EIF3B – Eukaryotic translation initiation factor 3 subunit B in Felis catus

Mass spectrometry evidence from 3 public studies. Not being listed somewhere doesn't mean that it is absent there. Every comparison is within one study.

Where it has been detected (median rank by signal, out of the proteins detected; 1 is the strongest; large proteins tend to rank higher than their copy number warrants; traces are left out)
  renal cortex  no. 690 of 2600 (1 study)
  skeletal muscle  no. 680 of 2100 (1 study)
  renal medulla  no. 920 of 2400 (1 study)
  oocytes  no. 1100 of 3200 (1 study)